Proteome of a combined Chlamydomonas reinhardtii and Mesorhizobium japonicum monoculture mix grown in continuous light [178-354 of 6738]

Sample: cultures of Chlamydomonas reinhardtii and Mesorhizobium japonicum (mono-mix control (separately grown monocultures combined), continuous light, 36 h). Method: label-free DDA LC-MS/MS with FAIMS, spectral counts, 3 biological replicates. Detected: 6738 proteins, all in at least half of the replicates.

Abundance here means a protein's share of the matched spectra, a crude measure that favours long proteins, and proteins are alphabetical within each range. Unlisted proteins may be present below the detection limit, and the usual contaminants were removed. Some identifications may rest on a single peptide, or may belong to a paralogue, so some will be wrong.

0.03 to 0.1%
  alaS, Alanine--tRNA ligase from Mesorhizobium japonicum
  argG, Argininosuccinate synthase from Mesorhizobium japonicum
  ATPC, ATP synthase gamma chain, chloroplastic from Chlamydomonas reinhardtii
  ATPF2, ATP synthase subunit b', chloroplastic from Chlamydomonas reinhardtii
  carB, Carbamoyl phosphate synthase large chain from Mesorhizobium japonicum
  CHLRE_01g001100v5, Uncharacterized protein from Chlamydomonas reinhardtii
  CHLRE_01g002300v5, Peptidyl-prolyl cis-trans isomerase from Chlamydomonas reinhardtii
  CHLRE_01g012450v5, HECT-type E3 ubiquitin transferase from Chlamydomonas reinhardtii
  CHLRE_01g013700v5, Uncharacterized protein from Chlamydomonas reinhardtii
  CHLRE_01g016514v5, Dihydrolipoyl dehydrogenase from Chlamydomonas reinhardtii
  CHLRE_01g021251v5, argininosuccinate lyase from Chlamydomonas reinhardtii
  CHLRE_01g021600v5, RNA helicase from Chlamydomonas reinhardtii
  CHLRE_01g023350v5, Peptidase M3A/M3B catalytic domain-containing protein from Chlamydomonas reinhardtii
  CHLRE_01g039250v5, Small ribosomal subunit protein uS5 from Chlamydomonas reinhardtii
  CHLRE_01g054500v5, NAD(P) transhydrogenase, mitochondrial from Chlamydomonas reinhardtii
  CHLRE_01g054850v5, Uncharacterized protein from Chlamydomonas reinhardtii
  CHLRE_02g077300v5, rRNA 2'-O-methyltransferase fibrillarin from Chlamydomonas reinhardtii
  CHLRE_02g081250v5, Uncharacterized protein from Chlamydomonas reinhardtii
  CHLRE_02g083950v5, 30S ribosomal protein 3, chloroplastic from Chlamydomonas reinhardtii
  CHLRE_02g092350v5, Uncharacterized protein from Chlamydomonas reinhardtii
  CHLRE_02g104900v5, Obg-like ATPase 1 from Chlamydomonas reinhardtii
  CHLRE_02g113200v5, Glutamine synthetase from Chlamydomonas reinhardtii
  CHLRE_02g118500v5, Coatomer subunit beta' from Chlamydomonas reinhardtii
  CHLRE_02g143050v5, Uncharacterized protein from Chlamydomonas reinhardtii
  CHLRE_03g143887v5, arginine--tRNA ligase from Chlamydomonas reinhardtii
  CHLRE_03g144847v5, Pyruvate kinase from Chlamydomonas reinhardtii
  CHLRE_03g145127v5, PLD phosphodiesterase domain-containing protein from Chlamydomonas reinhardtii
  CHLRE_03g149100v5, Citrate synthase from Chlamydomonas reinhardtii
  CHLRE_03g158750v5, RNA helicase from Chlamydomonas reinhardtii
  CHLRE_03g158900v5, Dihydrolipoamide acetyltransferase component of pyruvate dehydrogenase complex from Chlamydomonas reinhardtii
  CHLRE_03g160500v5, Lysine--tRNA ligase from Chlamydomonas reinhardtii
  CHLRE_03g171950v5, phosphoenolpyruvate carboxylase from Chlamydomonas reinhardtii
  CHLRE_03g173350v5, CR074 protein from Chlamydomonas reinhardtii
  CHLRE_03g175200v5, Bacterial surface antigen (D15) domain-containing protein from Chlamydomonas reinhardtii
  CHLRE_03g177053v5, TATA-binding protein interacting (TIP20) domain-containing protein from Chlamydomonas reinhardtii
  CHLRE_03g182050v5, Long-chain-fatty-acid--CoA ligase from Chlamydomonas reinhardtii
  CHLRE_03g185500v5, Inositol hexakisphosphate and diphosphoinositol-pentakisphosphate kinase from Chlamydomonas reinhardtii
  CHLRE_03g189800v5, peptidylprolyl isomerase from Chlamydomonas reinhardtii
  CHLRE_03g189950v5, STI1 domain-containing protein from Chlamydomonas reinhardtii
  CHLRE_03g193800v5, asparagine--tRNA ligase from Chlamydomonas reinhardtii
  CHLRE_03g194350v5, Proton pump-interactor 1 from Chlamydomonas reinhardtii
  CHLRE_03g199647v5, RNA helicase from Chlamydomonas reinhardtii
  CHLRE_03g203850v5, sulfate adenylyltransferase from Chlamydomonas reinhardtii
  CHLRE_03g210513v5, NADH:flavin oxidoreductase/NADH oxidase N-terminal domain-containing protein from Chlamydomonas reinhardtii
  CHLRE_04g214500v5, Isocitrate dehydrogenase [NADP] from Chlamydomonas reinhardtii
  CHLRE_04g214501v5, polyribonucleotide nucleotidyltransferase from Chlamydomonas reinhardtii
  CHLRE_04g217921v5, Coatomer subunit beta from Chlamydomonas reinhardtii
  CHLRE_05g233050v5, Uncharacterized protein from Chlamydomonas reinhardtii
  CHLRE_05g233303v5, UDP-glucose:glycoprotein glucosyltransferase from Chlamydomonas reinhardtii
  CHLRE_05g237450v5, Sigma 54 modulation/S30EA ribosomal protein C-terminal domain-containing protein from Chlamydomonas reinhardtii
  CHLRE_05g240850v5, Uncharacterized protein from Chlamydomonas reinhardtii
  CHLRE_06g250300v5, Cytoplasmic dynein 2 heavy chain 1 from Chlamydomonas reinhardtii
  CHLRE_06g255100v5, Uncharacterized protein from Chlamydomonas reinhardtii
  CHLRE_06g259100v5, Uncharacterized protein from Chlamydomonas reinhardtii
  CHLRE_06g263250v5, Uncharacterized protein from Chlamydomonas reinhardtii
  CHLRE_06g272950v5, Uncharacterized protein from Chlamydomonas reinhardtii
  CHLRE_06g273300v5, threonine--tRNA ligase from Chlamydomonas reinhardtii
  CHLRE_06g273700v5, Photosystem II stability/assembly factor from Chlamydomonas reinhardtii
  CHLRE_06g278125v5, Uncharacterized protein from Chlamydomonas reinhardtii
  CHLRE_06g279150v5, aspartate--tRNA ligase from Chlamydomonas reinhardtii
  CHLRE_06g294950v5, Uncharacterized protein from Chlamydomonas reinhardtii
  CHLRE_06g306601v5, anthranilate synthase from Chlamydomonas reinhardtii
  CHLRE_07g325736v5, Plastid lipid-associated protein/fibrillin conserved domain-containing protein from Chlamydomonas reinhardtii
  CHLRE_07g331550v5, Phosphoserine aminotransferase from Chlamydomonas reinhardtii
  CHLRE_07g335400v5, ABC transporter domain-containing protein from Chlamydomonas reinhardtii
  CHLRE_07g336200v5, ubiquitinyl hydrolase 1 from Chlamydomonas reinhardtii
  CHLRE_07g336750v5, Uncharacterized protein from Chlamydomonas reinhardtii
  CHLRE_07g344950v5, Chlorophyll a-b binding protein, chloroplastic from Chlamydomonas reinhardtii
  CHLRE_07g350500v5, valine--tRNA ligase from Chlamydomonas reinhardtii
  CHLRE_08g362450v5, Alpha-amylase from Chlamydomonas reinhardtii
  CHLRE_09g389689v5, aspartate-semialdehyde dehydrogenase from Chlamydomonas reinhardtii
  CHLRE_09g394621v5, CBM20 domain-containing protein from Chlamydomonas reinhardtii
  CHLRE_09g397200v5, Uncharacterized protein from Chlamydomonas reinhardtii
  CHLRE_09g402775v5, SPX domain-containing protein from Chlamydomonas reinhardtii
  CHLRE_09g411900v5, Serine hydroxymethyltransferase from Chlamydomonas reinhardtii
  CHLRE_09g415800v5, MI domain-containing protein from Chlamydomonas reinhardtii
  CHLRE_09g416750v5, CCT-beta from Chlamydomonas reinhardtii
  CHLRE_09g417150v5, Catalase from Chlamydomonas reinhardtii
  CHLRE_10g424450v5, Uncharacterized protein from Chlamydomonas reinhardtii
  CHLRE_10g436550v5, Uncharacterized protein from Chlamydomonas reinhardtii
  CHLRE_10g439900v5, Uncharacterized protein from Chlamydomonas reinhardtii
  CHLRE_10g440050v5, NAD-dependent epimerase/dehydratase domain-containing protein from Chlamydomonas reinhardtii
  CHLRE_10g441400v5, Nop domain-containing protein from Chlamydomonas reinhardtii
  CHLRE_10g444700v5, 1,4-alpha-glucan branching enzyme from Chlamydomonas reinhardtii
  CHLRE_10g451900v5, threonine synthase from Chlamydomonas reinhardtii
  CHLRE_10g461250v5, Vesicle-fusing ATPase from Chlamydomonas reinhardtii
  CHLRE_11g467547v5, glutamate--tRNA ligase from Chlamydomonas reinhardtii
  CHLRE_11g468356v5, NUA/TPR/MLP1-2-like domain-containing protein from Chlamydomonas reinhardtii
  CHLRE_11g476050v5, AAA+ ATPase domain-containing protein from Chlamydomonas reinhardtii
  CHLRE_11g476750v5, Ferredoxin--NADP reductase, chloroplastic from Chlamydomonas reinhardtii
  CHLRE_12g485150v5, Glyceraldehyde-3-phosphate dehydrogenase from Chlamydomonas reinhardtii
  CHLRE_12g497300v5, Rhodanese domain-containing protein from Chlamydomonas reinhardtii
  CHLRE_12g498250v5, Uncharacterized protein from Chlamydomonas reinhardtii
  CHLRE_12g500500v5, Methyltransferase from Chlamydomonas reinhardtii
  CHLRE_12g507400v5, Long-chain-fatty-acid--CoA ligase from Chlamydomonas reinhardtii
  CHLRE_12g508150v5, Chromatin-remodelling complex ATPase ISWI2 from Chlamydomonas reinhardtii
  CHLRE_12g509750v5, Uncharacterized protein from Chlamydomonas reinhardtii
  CHLRE_12g512300v5, Lipoxygenase from Chlamydomonas reinhardtii
  CHLRE_12g522450v5, Uncharacterized protein from Chlamydomonas reinhardtii
  CHLRE_12g523300v5, Dolichyl-diphosphooligosaccharide--protein glycosyltransferase subunit 1 from Chlamydomonas reinhardtii
  CHLRE_12g529651v5, 60S ribosomal protein L7a from Chlamydomonas reinhardtii
  CHLRE_12g529950v5, MI domain-containing protein from Chlamydomonas reinhardtii
  CHLRE_12g530650v5, Glutamine synthetase from Chlamydomonas reinhardtii
  CHLRE_12g531900v5, Flavodoxin-like domain-containing protein from Chlamydomonas reinhardtii
  CHLRE_12g537800v5, 60S ribosomal protein L7 from Chlamydomonas reinhardtii
  CHLRE_12g546050v5, 1-deoxy-D-xylulose-5-phosphate reductoisomerase from Chlamydomonas reinhardtii
  CHLRE_12g556250v5, Uncharacterized protein from Chlamydomonas reinhardtii
  CHLRE_12g560450v5, Methyl-accepting transducer domain-containing protein from Chlamydomonas reinhardtii
  CHLRE_13g566000v5, Formate--tetrahydrofolate ligase from Chlamydomonas reinhardtii
  CHLRE_13g566650v5, Long-chain-fatty-acid--CoA ligase from Chlamydomonas reinhardtii
  CHLRE_13g567950v5, Glucose-1-phosphate adenylyltransferase from Chlamydomonas reinhardtii
  CHLRE_13g570350v5, ABC1 atypical kinase-like domain-containing protein from Chlamydomonas reinhardtii
  CHLRE_13g577100v5, Acyl carrier protein from Chlamydomonas reinhardtii
  CHLRE_13g581650v5, Uncharacterized protein from Chlamydomonas reinhardtii
  CHLRE_13g583550v5, Chloroplast vesicle-inducing protein in plastids 1 from Chlamydomonas reinhardtii
  CHLRE_13g586300v5, peptidylprolyl isomerase from Chlamydomonas reinhardtii
  CHLRE_13g589450v5, VWFA domain-containing protein from Chlamydomonas reinhardtii
  CHLRE_14g614900v5, glutamine--tRNA ligase from Chlamydomonas reinhardtii
  CHLRE_14g621650v5, Malonyl-CoA:ACP transacylase (MAT) domain-containing protein from Chlamydomonas reinhardtii
  CHLRE_14g633750v5, TOG domain-containing protein from Chlamydomonas reinhardtii
  CHLRE_15g635650v5, SAP domain-containing protein from Chlamydomonas reinhardtii
  CHLRE_16g659950v5, Uncharacterized protein from Chlamydomonas reinhardtii
  CHLRE_16g672650v5, Mitochondrial substrate carrier protein from Chlamydomonas reinhardtii
  CHLRE_16g676197v5, 26S proteasome non-ATPase regulatory subunit 2 homolog from Chlamydomonas reinhardtii
  CHLRE_16g677000v5, Uncharacterized protein from Chlamydomonas reinhardtii
  CHLRE_16g690431v5, FAD-binding domain-containing protein from Chlamydomonas reinhardtii
  CHLRE_16g695050v5, Uncharacterized protein from Chlamydomonas reinhardtii
  CHLRE_17g703700v5, Succinate--CoA ligase [ADP-forming] subunit beta, mitochondrial from Chlamydomonas reinhardtii
  CHLRE_17g705000v5, Uncharacterized protein from Chlamydomonas reinhardtii
  CHLRE_17g719900v5, CBM20 domain-containing protein from Chlamydomonas reinhardtii
  CHLRE_17g726750v5, Phospho-2-dehydro-3-deoxyheptonate aldolase from Chlamydomonas reinhardtii
  CHLRE_17g734300v5, AIG1-type G domain-containing protein from Chlamydomonas reinhardtii
  CHLRE_17g734548v5, pyruvate, phosphate dikinase from Chlamydomonas reinhardtii
  CHLRE_17g734900v5, Carboxypeptidase from Chlamydomonas reinhardtii
  CHLRE_17g741450v5, Uncharacterized protein from Chlamydomonas reinhardtii
  CHLRE_18g749847v5, Dihydrolipoyl dehydrogenase from Chlamydomonas reinhardtii
  clpB, Chaperone protein ClpB from Mesorhizobium japonicum
  FAP, Fatty acid photodecarboxylase, chloroplastic from Chlamydomonas reinhardtii
  gcvP, Glycine dehydrogenase (decarboxylating) from Mesorhizobium japonicum
  htpG, Chaperone protein HtpG from Mesorhizobium japonicum
  ileS, Isoleucine--tRNA ligase from Mesorhizobium japonicum
  ilvC, Ketol-acid reductoisomerase (NADP(+)) from Mesorhizobium japonicum
  infB, Translation initiation factor IF-2 from Mesorhizobium japonicum
  pgk, Phosphoglycerate kinase from Mesorhizobium japonicum
  ppa1, Soluble inorganic pyrophosphatase 1, chloroplastic from Chlamydomonas reinhardtii
  ppa2, Soluble inorganic pyrophosphatase 2 from Chlamydomonas reinhardtii
  Ppc1, Phosphoenolpyruvate carboxylase 1 from Chlamydomonas reinhardtii
  PURA, Adenylosuccinate synthetase, chloroplastic from Chlamydomonas reinhardtii
  rplE, Large ribosomal subunit protein uL5 from Mesorhizobium japonicum
  rplY, Large ribosomal subunit protein bL25 from Mesorhizobium japonicum
  valS, Valine--tRNA ligase from Mesorhizobium japonicum
  WP_010909331.1, pyruvate dehydrogenase (acetyl-transferring) E1 component subunit alpha from Mesorhizobium japonicum
  WP_010909596.1, ABC transporter substrate-binding protein from Mesorhizobium japonicum
  WP_010910105.1, NADH-quinone oxidoreductase subunit NuoG from Mesorhizobium japonicum
  WP_010910341.1, sulfate ABC transporter substrate-binding protein from Mesorhizobium japonicum
  WP_010910748.1, alkene reductase from Mesorhizobium japonicum
  WP_010910902.1, OmpA family protein from Mesorhizobium japonicum
  WP_010911351.1, 5'-nucleotidase C-terminal domain-containing protein from Mesorhizobium japonicum
  WP_010911641.1, ABC transporter substrate-binding protein from Mesorhizobium japonicum
  WP_010911993.1, acetyl-CoA C-acetyltransferase from Mesorhizobium japonicum
  WP_010912209.1, M3 family metallopeptidase from Mesorhizobium japonicum
  WP_010912359.1, aconitate hydratase AcnA from Mesorhizobium japonicum
  WP_010912712.1, MetQ/NlpA family lipoprotein from Mesorhizobium japonicum
  WP_010912953.1, sn-glycerol-3-phosphate ABC transporter ATP-binding protein UgpC from Mesorhizobium japonicum
  WP_010913019.1, DNA topoisomerase (ATP-hydrolyzing) subunit B from Mesorhizobium japonicum
  WP_010913378.1, 3-hydroxyacyl-CoA dehydrogenase NAD-binding domain-containing protein from Mesorhizobium japonicum
  WP_010914969.1, alpha-D-glucose phosphate-specific phosphoglucomutase from Mesorhizobium japonicum
  WP_010915051.1, Do family serine endopeptidase from Mesorhizobium japonicum
  WP_010915397.1, amino acid ABC transporter substrate-binding protein from Mesorhizobium japonicum
  WP_010915531.1, protein ndvB from Mesorhizobium japonicum
  WP_032933523.1, acetolactate synthase 3 large subunit from Mesorhizobium japonicum
  WP_044547456.1, vitamin B12-dependent ribonucleotide reductase from Mesorhizobium japonicum
  WP_044548642.1, aldehyde dehydrogenase family protein from Mesorhizobium japonicum
  WP_044548859.1, ABC transporter substrate-binding protein from Mesorhizobium japonicum
  WP_044551553.1, glycogen/starch/alpha-glucan phosphorylase from Mesorhizobium japonicum
  WP_080512004.1, aspartate--tRNA ligase from Mesorhizobium japonicum
  xylA, Xylose isomerase from Mesorhizobium japonicum